Protein composition of wild-type Arabidopsis thaliana Col-0 leaves [1-431 of 1725]

Total protein was extracted from leaves of wild-type Arabidopsis thaliana (Col-0) and analysed by label-free shotgun proteomics. These plants were the reference in a study of mutations that rescue plants lacking PGR5, a protein thought to promote cyclic electron flow around photosystem I and to protect it under fluctuating light.

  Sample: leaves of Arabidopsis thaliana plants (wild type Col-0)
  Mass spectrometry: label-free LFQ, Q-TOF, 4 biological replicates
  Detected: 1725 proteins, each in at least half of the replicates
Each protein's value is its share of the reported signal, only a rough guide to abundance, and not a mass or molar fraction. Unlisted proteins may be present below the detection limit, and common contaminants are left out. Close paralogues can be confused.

  rbcL Ribulose bisphosphate carboxylase large chain  6.1%
  RBCS-3B/RBCS-2B Ribulose bisphosphate carboxylase small subunit 3B, chloroplastic  4.3%
  LHB1B1 Chlorophyll a-b binding protein, chloroplastic  3%
  RBCS-1A Ribulose bisphosphate carboxylase small subunit 1A, chloroplastic  2.8%
  RCA Ribulose bisphosphate carboxylase/oxygenase activase, chloroplastic  1.2%
  PSBP1 Oxygen-evolving enhancer protein 2-1, chloroplastic  1.1%
  PSBO1 Oxygen-evolving enhancer protein 1-1, chloroplastic  1%
  CA1 Carbonic anhydrase  0.96%
  atpB ATP synthase subunit beta, chloroplastic  0.92%
  LHCB2.1 Chlorophyll a-b binding protein 2.1, chloroplastic  0.8%
  psbE Cytochrome b559 subunit alpha  0.77%
  BGLU23 Beta-glucosidase 23  0.68%
  atpA ATP synthase subunit alpha, chloroplastic  0.65%
  GAPB Glyceraldehyde-3-phosphate dehydrogenase GAPB, chloroplastic  0.61%
  RPL12C/RPL12A Large ribosomal subunit protein bL12cx  0.58%
  psbD Photosystem II D2 protein  0.54%
  CYP20-3 Peptidyl-prolyl cis-trans isomerase CYP20-3, chloroplastic  0.52%
  A2/A4/A3/… Elongation factor 1-alpha 2  0.52%
  psbB Photosystem II CP47 reaction center protein  0.51%
  psbC Photosystem II CP43 reaction center protein  0.51%
  PBP1 PYK10-binding protein 1  0.5%
  GLN2 Glutamine synthetase, chloroplastic/mitochondrial  0.49%
  CPN20 20 kDa chaperonin, chloroplastic  0.49%
  LHCB4.1 Chlorophyll a-b binding protein CP29.1, chloroplastic  0.46%
  FBA2 Fructose-bisphosphate aldolase 2, chloroplastic  0.46%
  GAPA1 Glyceraldehyde-3-phosphate dehydrogenase GAPA1, chloroplastic  0.44%
  CPN60A1 Chaperonin 60 subunit alpha 1, chloroplastic  0.44%
  GAPC1 Glyceraldehyde-3-phosphate dehydrogenase GAPC1, cytosolic  0.42%
  TKL-1 Transketolase-1, chloroplastic  0.41%
  BCA2 Beta carbonic anhydrase 2, chloroplastic  0.39%
  LHCB1.3 Chlorophyll a-b binding protein 1, chloroplastic  0.39%
  LHCB6 Chlorophyll a-b binding protein, chloroplastic  0.38%
  CTIMC Triosephosphate isomerase, cytosolic  0.37%
  PSBR Photosystem II 10 kDa polypeptide, chloroplastic  0.36%
  PSAD2/psaD1 Photosystem I reaction center subunit II-2, chloroplastic  0.36%
  At4g23670 AT4G23670 protein  0.35%
  PSBQ1 Oxygen-evolving enhancer protein 3-1, chloroplastic  0.35%
  TUFA Elongation factor Tu, chloroplastic  0.34%
  LHCA3 Photosystem I chlorophyll a/b-binding protein 3-1, chloroplastic  0.34%
  PGK1 Phosphoglycerate kinase 1, chloroplastic  0.33%
  petC Cytochrome b6-f complex iron-sulfur subunit, chloroplastic  0.33%
  psbA Photosystem II protein D1  0.32%
  PSAF Photosystem I reaction center subunit III, chloroplastic  0.31%
  GRF1 14-3-3-like protein GF14 chi  0.31%
  CPN60B1 Chaperonin 60 subunit beta 1, chloroplastic  0.3%
  GLL23 Inactive GDSL esterase/lipase-like protein 23  0.3%
  HSP70-1 Heat shock 70 kDa protein 1  0.29%
  SAHH1 Adenosylhomocysteinase 1  0.29%
  At3g55800 Sedoheptulose-1,7-bisphosphatase, chloroplastic  0.28%
  TUBB3/TUBB2 Tubulin beta-3 chain  0.28%
  PSBQ2 Oxygen-evolving enhancer protein 3-2, chloroplastic  0.28%
  METK4 S-adenosylmethionine synthase 4  0.27%
  LHCB5 Chlorophyll a-b binding protein CP26, chloroplastic  0.27%
  psaC Photosystem I iron-sulfur center  0.27%
  MS1 5-methyltetrahydropteroyltriglutamate--homocysteine methyltransferase 1  0.26%
  AAC2/AAC3 ADP,ATP carrier protein 2, mitochondrial  0.25%
  At1g32060 Phosphoribulokinase, chloroplastic  0.24%
  ARP1 Large ribosomal subunit protein uL3z  0.24%
  GLO1 Glycolate oxidase 1  0.23%
  psaB Photosystem I P700 chlorophyll a apoprotein A2  0.23%
  PDE334 AT4g32260/F10M6_100  0.23%
  atpF ATP synthase subunit b, chloroplastic  0.23%
  NDK1 Nucleoside diphosphate kinase 1  0.23%
  RPL7AA Large ribosomal subunit protein eL8z  0.23%
  ACT2/ACT8 Actin-2  0.23%
  ATPC1 ATP synthase gamma chain 1, chloroplastic  0.22%
  AAC1 ADP,ATP carrier protein 1, mitochondrial  0.21%
  RPS8A Small ribosomal subunit protein eS8z  0.21%
  RPS18A Small ribosomal subunit protein uS13z/uS13y/uS13x  0.21%
  At1g52740 Probable histone H2A variant 3  0.21%
  CSP41B Chloroplast stem-loop binding protein of 41 kDa b, chloroplastic  0.21%
  RPL12B Large ribosomal subunit protein uL11y  0.21%
  PRXIIE Peroxiredoxin-2E, chloroplastic  0.21%
  RPS4A/RPS4B/RPS4D Small ribosomal subunit protein eS4z  0.21%
  petA Cytochrome f  0.21%
  LHCB4.2 Chlorophyll a-b binding protein CP29.2, chloroplastic  0.21%
  RPL15B/RPL15A Large ribosomal subunit protein eL15y  0.2%
  HSP70-6 Heat shock 70 kDa protein 6, chloroplastic  0.2%
  FBA1 Fructose-bisphosphate aldolase 1, chloroplastic  0.2%
  FBA8 Fructose-bisphosphate aldolase 8, cytosolic  0.2%
  RPSaA Small ribosomal subunit protein uS2z  0.2%
  CP31A 31 kDa ribonucleoprotein, chloroplastic  0.2%
  RPL27B Large ribosomal subunit protein eL27y  0.19%
  SHM1 Serine hydroxymethyltransferase 1, mitochondrial  0.19%
  LHCA1 Chlorophyll a-b binding protein 6, chloroplastic  0.19%
  RBG8 Glycine-rich RNA-binding protein 8  0.19%
  At1g07660 Histone H4  0.19%
  CPN60 Chaperonin CPN60, mitochondrial  0.19%
  CAT3 Catalase-3  0.18%
  RPL6A Large ribosomal subunit protein eL6z  0.18%
  RBG7 Glycine-rich RNA-binding protein 7  0.18%
  PSAG Photosystem I reaction center subunit V, chloroplastic  0.18%
  psaA Photosystem I P700 chlorophyll a apoprotein A1  0.18%
  ATPD ATP synthase subunit delta, chloroplastic  0.17%
  PSBS Photosystem II 22 kDa protein, chloroplastic  0.17%
  HSP90-5 Heat shock protein 90-5, chloroplastic  0.17%
  RPS9B/RPS9C Small ribosomal subunit protein uS4z  0.17%
  TCTP1 Translationally-controlled tumor protein 1  0.17%
  RPP2B Large ribosomal subunit protein P2y  0.17%
  RPL5B Large ribosomal subunit protein uL18y  0.17%
  LFNR1 Ferredoxin--NADP reductase, leaf isozyme 1, chloroplastic  0.17%
  LFNR2 Ferredoxin--NADP reductase, leaf isozyme 2, chloroplastic  0.17%
  LOS1 Elongation factor 2  0.16%
  RPS3B Small ribosomal subunit protein uS3y  0.16%
  APX1 L-ascorbate peroxidase 1, cytosolic  0.16%
  RPL34A/RPL34B Large ribosomal subunit protein eL34z  0.16%
  At3g46030/At5g22880/At1g07790/… Histone H2B.7  0.16%
  ENO2 Bifunctional enolase 2/transcriptional activator  0.16%
  CHLI1 Magnesium-chelatase subunit ChlI-1, chloroplastic  0.16%
  TIM Triosephosphate isomerase, chloroplastic  0.16%
  TUBA4/TUBA2 Tubulin alpha-4 chain  0.16%
  MDH1 Malate dehydrogenase 1, cytoplasmic  0.15%
  ICL Isocitrate lyase  0.15%
  BAS1 2-Cys peroxiredoxin BAS1, chloroplastic  0.15%
  RPS15AA/RPS15AD Small ribosomal subunit protein uS8z/uS8w  0.15%
  GSTF8 Glutathione S-transferase F8, chloroplastic  0.15%
  CP29A 29 kDa ribonucleoprotein, chloroplastic  0.15%
  CLPC1 Chaperone protein ClpC1, chloroplastic  0.15%
  At1g09310 T31J12.3 protein  0.15%
  RPL10A/RPL10B Large ribosomal subunit protein uL16z  0.15%
  RPP3B Large ribosomal subunit protein P3y  0.15%
  atpE ATP synthase epsilon chain, chloroplastic  0.15%
  RPL18C Large ribosomal subunit protein eL18x  0.14%
  NAI2 TSA1-like protein  0.14%
  RPL8A Large ribosomal subunit protein uL2z  0.14%
  RPL13AB Large ribosomal subunit protein uL13y  0.14%
  At2g10940 At2g10940/F15K19.1  0.14%
  GDCST Aminomethyltransferase, mitochondrial  0.14%
  At5g19510 Elongation factor 1-beta 2  0.14%
  RPL11A/RPL11B Large ribosomal subunit protein uL5z  0.14%
  RPL18AB Large ribosomal subunit protein eL20y  0.14%
  RPL9B Large ribosomal subunit protein uL6z/uL6y  0.14%
  RPL22B Large ribosomal subunit protein eL22z  0.14%
  At4g23680 AT4g23680/F9D16_150  0.14%
  HTR2/At5g65350 Histone H3.1  0.14%
  PSAL Photosystem I reaction center subunit XI, chloroplastic  0.14%
  rpl2-A Large ribosomal subunit protein uL2cz/uL2cy  0.14%
  GDH3 Glycine cleavage system H protein 3, mitochondrial  0.14%
  At3g58610 Ketol-acid reductoisomerase, chloroplastic  0.14%
  HSP90-2 Heat shock protein 90-2  0.13%
  OEP161 Outer envelope pore protein 16-1, chloroplastic  0.13%
  EIF4A1/TIF4A-3 Eukaryotic initiation factor 4A-1  0.13%
  LHCA2 Photosystem I chlorophyll a/b-binding protein 2, chloroplastic  0.13%
  CYP19-1 Peptidyl-prolyl cis-trans isomerase CYP19-1  0.13%
  DRT112 Plastocyanin major isoform, chloroplastic  0.13%
  RPL15 Large ribosomal subunit protein uL15c  0.13%
  RPL10AA Large ribosomal subunit protein uL1z  0.13%
  GAPA2 Glyceraldehyde-3-phosphate dehydrogenase GAPA2, chloroplastic  0.13%
  rps3 Small ribosomal subunit protein uS3c  0.13%
  At5g08670/At5g08690/At5g08680 ATP synthase subunit beta-1, mitochondrial  0.13%
  RPL14B Large ribosomal subunit protein eL14y  0.13%
  GDH1 Glycine cleavage system H protein 1, mitochondrial  0.13%
  GLP1 Germin-like protein subfamily 3 member 1  0.12%
  GRF3 14-3-3-like protein GF14 psi  0.12%
  PSRP2 Small ribosomal subunit protein cS22  0.12%
  PSBO2 Oxygen-evolving enhancer protein 1-2, chloroplastic  0.12%
  NSP1 Thiohydroximate-O-sulfate sulfur/sulfate-lyase (nitrile-forming) NSP1  0.12%
  RPS12A Small ribosomal subunit protein eS12z  0.12%
  RPL5 Large ribosomal subunit protein uL5c  0.12%
  CYP18-4 Peptidyl-prolyl cis-trans isomerase CYP18-4  0.12%
  TGG1 Myrosinase 1  0.12%
  RPS1 Small ribosomal subunit protein bS1c  0.12%
  PSAE2 Photosystem I reaction center subunit IV B, chloroplastic  0.12%
  GSA2 Glutamate-1-semialdehyde 2,1-aminomutase 2, chloroplastic  0.12%
  PETs Polyprotein of EF-Ts, chloroplastic  0.12%
  RPL3A Large ribosomal subunit protein uL3c  0.12%
  RPS11C Small ribosomal subunit protein uS17x  0.12%
  RPL30C/RPL30A Large ribosomal subunit protein eL30x  0.11%
  GSTU19 Glutathione S-transferase U19  0.11%
  At1g56190 Phosphoglycerate kinase 2, chloroplastic  0.11%
  CURT1B Protein CURVATURE THYLAKOID 1B, chloroplastic  0.11%
  RPP0B/RPP0C/RPP0A Large ribosomal subunit protein uL10y  0.11%
  AtMg00280 Putative uncharacterized mitochondrial protein AtMg00280  0.11%
  RPL37AC/RPL37AB Large ribosomal subunit protein eL43y  0.11%
  LHCA4 Chlorophyll a-b binding protein 4, chloroplastic  0.11%
  OASB Cysteine synthase, chloroplastic/chromoplastic  0.11%
  rps4 Small ribosomal subunit protein uS4c  0.11%
  ACP4 Acyl carrier protein 4, chloroplastic  0.11%
  ACT7 Actin-7  0.11%
  NIT1 Nitrilase 1  0.11%
  RPL10 Large ribosomal subunit protein uL10c  0.11%
  ADK2 Adenosine kinase 2  0.11%
  petB Cytochrome b6  0.11%
  RPL13B Large ribosomal subunit protein eL13z  0.11%
  RPS20A Small ribosomal subunit protein uS10z/uS10x  0.11%
  RPS16C Small ribosomal subunit protein uS9x  0.11%
  RPS13B Small ribosomal subunit protein uS15y  0.11%
  RPS27AC/RPS27AB/RPS27AA Ubiquitin-ribosomal protein eS31x fusion protein  0.11%
  CRA1 12S seed storage protein CRA1  0.11%
  GLDP1 Glycine dehydrogenase (decarboxylating) 1, mitochondrial  0.11%
  RPL26A Large ribosomal subunit protein uL24z  0.1%
  LHCB3 Chlorophyll a-b binding protein 3, chloroplastic  0.1%
  ARF2-A/ARF1/ARF2-B ADP-ribosylation factor 2-A  0.1%
  RPL4 Large ribosomal subunit protein uL4c  0.1%
  RPL11 Large ribosomal subunit protein uL11c  0.1%
  HEMC Porphobilinogen deaminase, chloroplastic  0.1%
  rpl14 Large ribosomal subunit protein uL14c  0.1%
  CAT2 Catalase-2  0.1%
  RPS6B Small ribosomal subunit protein eS6y  0.1%
  CRC 12S seed storage protein CRC  0.1%
  RPL23A Large ribosomal subunit protein uL14x/uL14z/uL14y  0.1%
  HPR Glycerate dehydrogenase HPR, peroxisomal  0.1%
  KAS1 3-oxoacyl-[acyl-carrier-protein] synthase I, chloroplastic  0.1%
  CFBP1 Fructose-1,6-bisphosphatase 1, chloroplastic  0.1%
  CYP18-3 Peptidyl-prolyl cis-trans isomerase CYP18-3  0.1%
  rps7-A Small ribosomal subunit protein uS7cz/uS7cy  0.1%
  CICDH Cytosolic isocitrate dehydrogenase [NADP]  0.1%
  RPS19C/RPS19B Small ribosomal subunit protein eS19x  0.1%
  rps8 Small ribosomal subunit protein uS8c  0.1%
  ASP5 Aspartate aminotransferase, chloroplastic  0.1%
  ACO3 Aconitate hydratase 3, mitochondrial  0.099%
  At5g14910 AT5g14910/F2G14_30  0.099%
  AVP1 Pyrophosphate-energized vacuolar membrane proton pump 1  0.099%
  RPL4A Large ribosomal subunit protein uL4z  0.099%
  At2g37660 Uncharacterized protein At2g37660, chloroplastic  0.098%
  At1g09620 Leucine--tRNA ligase, cytoplasmic  0.098%
  CHLP Geranylgeranyl diphosphate reductase, chloroplastic  0.098%
  PCAP1 Plasma membrane-associated cation-binding protein 1  0.098%
  At1g53240 Malate dehydrogenase 1, mitochondrial  0.097%
  RPS14B Small ribosomal subunit protein uS11y  0.097%
  RACK1A Small ribosomal subunit protein RACK1z  0.097%
  TRX3 Thioredoxin H3  0.096%
  JAL34 Jacalin-related lectin 34  0.096%
  THF1 Protein THYLAKOID FORMATION 1, chloroplastic  0.096%
  THI1 Thiamine thiazole synthase, chloroplastic  0.095%
  CP29B RNA-binding protein CP29B, chloroplastic  0.095%
  MDAR5 Monodehydroascorbate reductase, chloroplastic/mitochondrial  0.094%
  DGR2 Protein DUF642 L-GALACTONO-1,4-LACTONE-RESPONSIVE GENE 2  0.094%
  NDPK2 Nucleoside diphosphate kinase II, chloroplastic  0.094%
  RPL27 Large ribosomal subunit protein bL27c  0.094%
  GLU1 Ferredoxin-dependent glutamate synthase 1, chloroplastic/mitochondrial  0.094%
  RPS7C Small ribosomal subunit protein eS7x  0.093%
  VHA-A V-type proton ATPase catalytic subunit A  0.093%
  RPL7B Large ribosomal subunit protein uL30y  0.093%
  RPL27AB/RPL27AC Large ribosomal subunit protein uL15y  0.093%
  RPS2C Small ribosomal subunit protein uS5x  0.092%
  rps11 Small ribosomal subunit protein uS11c  0.092%
  RPL22C Large ribosomal subunit protein eL22y  0.091%
  RPL31 Large ribosomal subunit protein bL31c  0.09%
  TUBB4 Tubulin beta-4 chain  0.09%
  CP33 RNA-binding protein CP33, chloroplastic  0.09%
  At1g03680 Thioredoxin M1, chloroplastic  0.089%
  rpl16 Large ribosomal subunit protein uL16c  0.089%
  RPL6 Large ribosomal subunit protein uL6c  0.089%
  CSP41A Chloroplast stem-loop binding protein of 41 kDa a, chloroplastic  0.089%
  RPL9 Large ribosomal subunit protein bL9c  0.088%
  JAL11 Jacalin-related lectin 11  0.088%
  TUBB5 Tubulin beta-5 chain  0.087%
  BIP1 Heat shock 70 kDa protein BIP1  0.087%
  RPS2B/RPS2A Small ribosomal subunit protein uS5y/uS5u/uS5v  0.087%
  rpl20 Large ribosomal subunit protein bL20c  0.087%
  RAN1/RAN3/RAN2 GTP-binding nuclear protein Ran-1  0.086%
  RPL21 Large ribosomal subunit protein bL21c  0.086%
  GGAT1 Glutamate--glyoxylate aminotransferase 1  0.086%
  PPA6 Soluble inorganic pyrophosphatase 6, chloroplastic  0.086%
  CPEFG Elongation factor G, chloroplastic  0.086%
  RPL4D Large ribosomal subunit protein uL4y  0.085%
  RPL1 Large ribosomal subunit protein uL1c  0.085%
  CURT1A Protein CURVATURE THYLAKOID 1A, chloroplastic  0.085%
  GER3 Germin-like protein subfamily 3 member 3  0.085%
  MRH10.13 HAD superfamily, subfamily IIIB acid phosphatase  0.084%
  TUBB9 Tubulin beta-9 chain  0.084%
  CHLM Magnesium protoporphyrin IX methyltransferase, chloroplastic  0.083%
  RPS3AB Small ribosomal subunit protein eS1y  0.083%
  RD21A Cysteine proteinase RD21A  0.082%
  AGT1 Serine--glyoxylate aminotransferase  0.082%
  FSD1 Superoxide dismutase [Fe] 1, chloroplastic  0.082%
  PORB Protochlorophyllide reductase B, chloroplastic  0.082%
  FIP AT5g02160  0.082%
  RPL19A Large ribosomal subunit protein eL19x  0.081%
  rps5 Small ribosomal subunit protein uS5c  0.081%
  RPS27A/RPS27B Small ribosomal subunit protein eS27z  0.081%
  At5g28840 GDP-mannose 3,5-epimerase  0.08%
  PSB28 Photosystem II reaction center PSB28 protein, chloroplastic  0.08%
  VHA-B1 V-type proton ATPase subunit B1  0.08%
  RPS5A Small ribosomal subunit protein uS7z  0.08%
  PDIL1-1 Protein disulfide isomerase-like 1-1  0.08%
  GLO2 Glycolate oxidase 2  0.079%
  CYSC1 Bifunctional L-3-cyanoalanine synthase/cysteine synthase C1, mitochondrial  0.079%
  rps18 Small ribosomal subunit protein bS18c  0.078%
  At1g78820 EP1-like glycoprotein 1  0.078%
  HEMB1 Delta-aminolevulinic acid dehydratase 1, chloroplastic  0.078%
  MLS Malate synthase  0.077%
  PTAC16 Protein PLASTID TRANSCRIPTIONALLY ACTIVE 16, chloroplastic  0.077%
  PGK3 Phosphoglycerate kinase 3, cytosolic  0.075%
  PRXQ Peroxiredoxin Q, chloroplastic  0.075%
  MOJ9.20 Eukaryotic aspartyl protease family protein  0.074%
  CAS Calcium sensing receptor, chloroplastic  0.074%
  AOR NADPH-dependent alkenal/one oxidoreductase, chloroplastic  0.073%
  PMDH2 Malate dehydrogenase 2, peroxisomal  0.073%
  SHM4 Serine hydroxymethyltransferase 4  0.073%
  At3g47520 Malate dehydrogenase, chloroplastic  0.073%
  TUBB7 Tubulin beta-7 chain  0.072%
  CDC48A/CDC48E/CDC48D Cell division control protein 48 homolog A  0.072%
  METK3 S-adenosylmethionine synthase 3  0.072%
  RD21B Probable cysteine protease RD21B  0.072%
  At1g57720 Probable elongation factor 1-gamma 2  0.072%
  RPS16-1 Small ribosomal subunit protein bS16cy  0.07%
  NDPK3 Nucleoside diphosphate kinase III, chloroplastic/mitochondrial  0.07%
  STIC2 Nucleoid-associated protein At2g24020, chloroplastic  0.07%
  ALDH11A3 NADP-dependent glyceraldehyde-3-phosphate dehydrogenase  0.07%
  NIR1 Ferredoxin--nitrite reductase, chloroplastic  0.07%
  RPS26C/RPS26A/RPS26B Small ribosomal subunit protein eS26x  0.07%
  PIP2-7 Aquaporin PIP2-7  0.07%
  FTSH2 ATP-dependent zinc metalloprotease FTSH 2, chloroplastic  0.069%
  At1g30230 Elongation factor 1-delta 1  0.068%
  At1g14810 aspartate-semialdehyde dehydrogenase  0.068%
  TL29 Thylakoid lumenal 29 kDa protein, chloroplastic  0.068%
  PME3 Pectinesterase/pectinesterase inhibitor 3  0.067%
  CDSP32 Thioredoxin-like protein CDSP32, chloroplastic  0.067%
  RPL24 Large ribosomal subunit protein uL24c  0.067%
  RPS6 Small ribosomal subunit protein bS6c  0.067%
  PSB27-1 Photosystem II repair protein PSB27-H1, chloroplastic  0.067%
  RPS3A Small ribosomal subunit protein uS3z  0.066%
  TIG Trigger factor-like protein TIG, Chloroplastic  0.066%
  CPN10-2 10 kDa chaperonin 2, chloroplastic  0.065%
  GRF9 14-3-3-like protein GF14 mu  0.065%
  PDX11 Pyridoxal 5'-phosphate synthase subunit PDX1.1  0.065%
  CPX1 Coproporphyrinogen-III oxidase 1, chloroplastic  0.065%
  CLPP5 ATP-dependent Clp protease proteolytic subunit 5, chloroplastic  0.065%
  At5g24490 30S ribosomal protein  0.065%
  RPE Ribulose-5-phosphate-3-epimerase, chloroplastic  0.064%
  XTH4 Xyloglucan endotransglucosylase/hydrolase protein 4  0.064%
  RPL32A Large ribosomal subunit protein eL32z  0.064%
  GAPC2 Glyceraldehyde-3-phosphate dehydrogenase GAPC2, cytosolic  0.064%
  VDAC1 Mitochondrial outer membrane protein porin 1  0.064%
  RPL6B/RPL6C Large ribosomal subunit protein eL6y  0.064%
  RIQ1 Wiskott-aldrich syndrome family protein, putative (DUF1118)  0.063%
  RPI3 Probable ribose-5-phosphate isomerase 3, chloroplastic  0.063%
  UGP1 UTP--glucose-1-phosphate uridylyltransferase 1  0.063%
  MLP423 MLP-like protein 423  0.063%
  PGLP1B/PGLP1A Phosphoglycolate phosphatase 1B, chloroplastic  0.063%
  GRF10 14-3-3-like protein GF14 epsilon  0.063%
  PSAE1 Photosystem I reaction center subunit IV A, chloroplastic  0.063%
  HCF136 Photosystem II stability/assembly factor HCF136, chloroplastic  0.062%
  LPD1 Dihydrolipoyl dehydrogenase 1, mitochondrial  0.062%
  RRF Ribosome-recycling factor, chloroplastic  0.062%
  T22H22.25 Glycoprotein membrane GPI-anchored  0.062%
  FTSH5 ATP-dependent zinc metalloprotease FTSH 5, chloroplastic  0.061%
  RPL18 Large ribosomal subunit protein uL18c  0.061%
  RPL17A/RPL17B Large ribosomal subunit protein uL22z  0.061%
  TIC110 Protein TIC110, chloroplastic  0.06%
  DTC Mitochondrial dicarboxylate/tricarboxylate transporter DTC  0.06%
  OASA1 Cysteine synthase 1  0.06%
  PGDH1 D-3-phosphoglycerate dehydrogenase 1, chloroplastic  0.06%
  MDAR1 Monodehydroascorbate reductase 1, peroxisomal  0.059%
  RPT6A/RPT6B 26S proteasome regulatory subunit 8 homolog A  0.059%
  VTE3 2-methyl-6-phytyl-1,4-hydroquinone methyltransferase, chloroplastic  0.059%
  RPS3AA Small ribosomal subunit protein eS1z  0.059%
  At5g02240 Uncharacterized protein At5g02240  0.059%
  RBCS-1B Ribulose bisphosphate carboxylase small subunit 1B, chloroplastic  0.059%
  RPS10B Small ribosomal subunit protein eS10y  0.058%
  EMB1241 GrpE protein homolog  0.058%
  ASP1 Aspartate aminotransferase, mitochondrial  0.058%
  FKBP62 Peptidyl-prolyl cis-trans isomerase FKBP62  0.058%
  CCH Copper transport protein CCH  0.058%
  ADF3 Actin-depolymerizing factor 3  0.058%
  CAD9 Probable cinnamyl alcohol dehydrogenase 9  0.058%
  At1g54780 UPF0603 protein At1g54780, chloroplastic  0.058%
  At5g58330 Malate dehydrogenase [NADP], chloroplastic  0.057%
  HSP70-7 Heat shock 70 kDa protein 7, chloroplastic  0.057%
  PED1 3-ketoacyl-CoA thiolase 2, peroxisomal  0.057%
  GLYK D-glycerate 3-kinase, chloroplastic  0.057%
  RGP1 UDP-arabinopyranose mutase 1  0.057%
  RABH1B/RABH1E Ras-related protein RABH1b  0.056%
  At4g02530 Thylakoid lumenal 16.5 kDa protein, chloroplastic  0.056%
  ACO2 1-aminocyclopropane-1-carboxylate oxidase 2  0.056%
  At3g52300 ATP synthase subunit d, mitochondrial  0.056%
  STR4 Rhodanese-like domain-containing protein 4, chloroplastic  0.056%
  LAP1 Leucine aminopeptidase 1  0.055%
  TRXM2 Thioredoxin M2, chloroplastic  0.055%
  At4g10480 Nascent polypeptide-associated complex subunit alpha-like protein 4  0.055%
  RPL28A Large ribosomal subunit protein eL28z  0.055%
  RPL24A Large ribosomal subunit protein eL24z  0.055%
  MTHFR1 Methylenetetrahydrofolate reductase (NADH) 1  0.055%
  ACR11 ACT domain-containing protein ACR11  0.055%
  PER12 Peroxidase 12  0.055%
  E1-BETA-2/PDH-E1 BETA Pyruvate dehydrogenase E1 component subunit beta-3, chloroplastic  0.055%
  CLPP4 ATP-dependent Clp protease proteolytic subunit 4, chloroplastic  0.055%
  At1g67280 Probable lactoylglutathione lyase, chloroplastic  0.054%
  TIC62 Protein TIC 62, chloroplastic  0.054%
  AKR2A Ankyrin repeat domain-containing protein 2A  0.054%
  P23-1 Co-chaperone protein p23-1  0.054%
  At5g26280 AT5g26280/T19G15_130  0.054%
  At5g39570 Uncharacterized protein At5g39570  0.054%
  DAP LL-diaminopimelate aminotransferase, chloroplastic  0.054%
  DHAR3 Glutathione S-transferase DHAR3, chloroplastic  0.054%
  ADH2 Alcohol dehydrogenase class-3  0.053%
  VDAC3 Mitochondrial outer membrane protein porin 3  0.053%
  PRF2 Profilin-2  0.053%
  PDX13 Pyridoxal 5'-phosphate synthase subunit PDX1.3  0.053%
  At3g02730 Thioredoxin F1, chloroplastic  0.053%
  APS1 Glucose-1-phosphate adenylyltransferase small subunit, chloroplastic  0.053%
  HSP70-15/HSP70-14 Heat shock 70 kDa protein 15  0.052%
  PIP2-1 Aquaporin PIP2-1  0.052%
  TL17 Thylakoid lumenal 17.4 kDa protein, chloroplastic  0.052%
  AAE3 Oxalate--CoA ligase  0.051%
  MOD1 Enoyl-[acyl-carrier-protein] reductase [NADH], chloroplastic  0.051%
  PSAN Photosystem I reaction center subunit N, chloroplastic  0.051%
  HOL1 Thiocyanate methyltransferase 1  0.051%
  MPT3 Mitochondrial phosphate carrier protein 3, mitochondrial  0.051%
  PSAK Photosystem I reaction center subunit psaK, chloroplastic  0.051%
  At1g70730 Probable phosphoglucomutase, cytoplasmic 2  0.051%
  RPS13 Small ribosomal subunit protein uS13c  0.051%
  FBA6 Fructose-bisphosphate aldolase 6, cytosolic  0.05%
  XYL1 Alpha-xylosidase 1  0.05%
  GSTF9 Glutathione S-transferase F9  0.049%
  At5g47190 Large ribosomal subunit protein bL19cy  0.049%
  LTPG1 Non-specific lipid transfer protein GPI-anchored 1  0.049%
  RPL13AA Large ribosomal subunit protein uL13z  0.049%
  PPOX1 Protoporphyrinogen oxidase 1, chloroplastic  0.049%
  RPS24B Small ribosomal subunit protein eS24y  0.048%
  APX3 L-ascorbate peroxidase 3  0.048%
  HSP70-3 Heat shock 70 kDa protein 3  0.048%
  HSP90-3/HSP90-4 Heat shock protein 90-3  0.048%
  OMT1 Flavone 3'-O-methyltransferase 1  0.048%
  JAL33 Jacalin-related lectin 33  0.048%
  UGD3 UDP-glucose 6-dehydrogenase 3  0.047%
  SKP1A/SKP1B SKP1-like protein 1A  0.047%
  CRT2 Calreticulin-2  0.047%
  TIL Temperature-induced lipocalin-1  0.047%
  SAP1 Eukaryotic aspartyl protease family protein  0.047%
  At2g20420 Succinate--CoA ligase [ADP-forming] subunit beta, mitochondrial  0.047%
  ATHA2-1 F17A17.37 protein  0.047%
  TUBA3/TUBA5 Tubulin alpha-3 chain  0.047%
  PSAH2/PSAH1 Photosystem I reaction center subunit VI-2, chloroplastic  0.047%
  PORC Protochlorophyllide reductase C, chloroplastic  0.046%
  rps2 Small ribosomal subunit protein uS2c  0.046%
  ANN2 Annexin D2  0.046%
  ADG2 Glucose-1-phosphate adenylyltransferase large subunit 1, chloroplastic  0.046%
  BGLC1 Beta-D-glucan exohydrolase-like protein  0.046%

Rubisco large and small subunits, its activase and the light-harvesting and oxygen-evolving proteins of photosystem II lead the list, as expected for green tissue. Calvin–Benson cycle enzymes, chloroplast ATP synthase and plastid chaperonins are also among the most abundant proteins. The ER-body beta-glucosidase BGLU23 (PYK10) and its cytosolic binding partner PBP1 rank high.